Title: TSPYL1 TSPY like 1, Chlorocebus sabaeus

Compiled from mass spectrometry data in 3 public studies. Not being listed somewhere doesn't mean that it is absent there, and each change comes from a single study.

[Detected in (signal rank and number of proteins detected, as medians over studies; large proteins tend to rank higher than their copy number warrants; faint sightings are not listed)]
Vero E6 cells  no. 2300 of 4000 (1 study)
COS-7 cells  no. 5500 of 7900 (1 study)

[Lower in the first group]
Vero E6 African green monkey kidney cells; SARS-CoV-2 infection (24 h) vs mock: 1.7x (n=3)